# Homo sapiens SPANXB1 – Sperm protein associated with the nucleus on the X chromosome B1 [Q9NS25]

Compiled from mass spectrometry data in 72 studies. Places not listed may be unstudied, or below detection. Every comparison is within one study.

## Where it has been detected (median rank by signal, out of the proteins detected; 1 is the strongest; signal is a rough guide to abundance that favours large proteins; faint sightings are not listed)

• sperm | rank 33 of 2600 (9 studies, middle half 26 to 48)
• semen | rank 110 of 1300 (2 studies, 90 to 140)
• seminal plasma | rank 230 of 780 (1 study)
• K029A cells | rank 720 of 6300 (1 study)
• ERα-CALUX cells | rank 790 of 4700 (1 study)
• MDA-MB-231 cells | rank 880 of 4900 (22 studies, middle half 460 to 1600)
• A375R cells | rank 1400 of 5600 (1 study)
• SK-OV-3 cells | rank 1500 of 4900 (1 study)
• LM2 cells | rank 1900 of 7400 (1 study)
• urothelial tumoroids | rank 1800 of 3800 (1 study)
• urothelial tumor cells | rank 1800 of 3700 (1 study)
• breast cell lines | rank 1500 of 2300 (1 study)
• SUM159PT cells | rank 2400 of 5500 (3 studies, 2200 to 4200)
• A375 cells | rank 2700 of 6000 (4 studies, 600 to 3200)
• SKOV3-IP1 cells | rank 2900 of 6300 (1 study)
• glioblastoma stem cells | rank 2200 of 3400 (1 study)
• GAMG cells | rank 3200 of 7000 (2 studies, 2700 to 3700)
• U2OS cells | rank 3300 of 7000 (4 studies, 2700 to 4800)
• SU.86.86 cells | rank 3800 of 7900 (1 study)
• DAOY cells | rank 3500 of 5900 (2 studies, 2800 to 4200)
• SW480 cells | rank 4600 of 8500 (2 studies, 2800 to 6400)
• SW620 cells | rank 4400 of 7900 (1 study)

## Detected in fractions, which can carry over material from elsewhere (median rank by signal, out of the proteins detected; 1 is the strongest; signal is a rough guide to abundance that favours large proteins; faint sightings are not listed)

• MDA-MB-231 cells, nucleus | rank 280 of 4600 (1 study)
• breast cancer bone metastatic cells, Dact1 condensates | rank 210 of 1100 (1 study)
• glioblastoma cells, mitochondria-associated membranes | rank 810 of 7500 (1 study)
• MDA-MB-231 cells, membranes | rank 940 of 4300 (1 study)

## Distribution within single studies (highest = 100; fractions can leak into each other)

• urinary tract cancer cells 100, central nervous system cancer cell lines 62, stomach cancer cell lines 6, liver cancer cell lines 5, down to biliary tract cancer cell lines 2
• MDA-MB-231 cells 100, HCC1599 cells 27, HCC1937 cells 24, MDA-MB-468 cells 24, down to HCC2157 cells 22
• U2OS cells 100, RPE1 cells 10, HEK293T cells 5, HCT116 cells 5
• HLF cells 100, SNU-387 cells 5, HuH-1 cells 1, SNU-182 cells 1
• SK-OV-3 cells 100
• MDA-MB-231 cells 100, MCF10A cells 1, BT-549 cells 1

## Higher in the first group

• human A1847 ovarian cancer cells; dBET6-resistant vs parental: quantified only in dBET6-resistant (n=4)
• human A1847 ovarian cancer cells; thalidomide-degrader-resistant vs parental: quantified only in Thal-resistant (n=4)
• human A375 melanoma cells; 6-thioguanine vs untreated, in parental cells: 2.7× (n=3, technical repeats)
• human A375 melanoma cells; riboflavin-deficient vs 1 µM riboflavin medium, 96 h: 2.9× (n=5)
• human A375 melanoma cells; riboflavin-deficient vs 1 µM riboflavin medium, 144 h: 3.3× (n=5)
• BRAF-inhibitor-resistant human A375R melanoma cells selected with PLX4032 vs human A375 melanoma cells; BRAF-inhibitor-resistant A375R vs parental A375, both DMSO-treated: quantified only in A375R DMSO (n=4)
• human Hap1 cells; chloroquine vs untreated: 4.5× (n=2)
• human HCCLM3 hepatocellular carcinoma cells; TGFB1 (10 ng/mL, 48 h) vs untreated: 2.1× (n=3)
• human K029A melanoma cells; chronic BRAF-inhibitor resistant vs parental, both DMSO-treated: 30× (n=3)
• human MDA-MB-231 breast cancer cells; palbociclib (7 days) vs DMSO, in serum-containing medium: 4.2× (n=2)
• human MDA-MB-231 breast cancer cells; palbociclib (7 days) vs DMSO, serum-free medium for the last 24 h: 3.3× (n=3)
• human OVCAR-8 ovarian cancer cells; ATG9A knockout vs sgGAL4 control: 1.8× (n=3)
• human SKOV3-IP1 ovarian cancer cells; 500 nM decitabine vs untreated: 4.3× (n=3)
• human U2OS cells; FAM114A1 and FAM114A2 double knockout vs wild type: 2.5× (n=2)
• human U2OS cells; EL133 vs DMSO: 1.7× (n=4)

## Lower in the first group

• cultured human cells; FBL knockdown vs scrambled control, 48 h: 1.5× (n=3)
• cultured human cells; FBL knockdown vs scrambled control, 96 h: 1.5× (n=3)
• human MDA-MB-231 breast cancer cells; CX-5461 (18 h) vs untreated: 1.5× (n=5)
• human SW620 colorectal adenocarcinoma cells vs human SW480 colorectal adenocarcinoma cells; SW620 vs SW480 cells: 3× (n=3)

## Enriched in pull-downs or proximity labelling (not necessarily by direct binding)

• synthetic peptide pull-downs from human A375 melanoma cell lysate; RUNX1 Ser276 peptide pull-down vs beads only: quantified only in Ser276 peptide (n=3)

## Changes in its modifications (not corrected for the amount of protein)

• T34 phosphorylation (Q9NS25): human MDA-MB-231 breast cancer cells; 500 nM HSND80 (24 h) vs DMSO: 1.9× lower (n=4)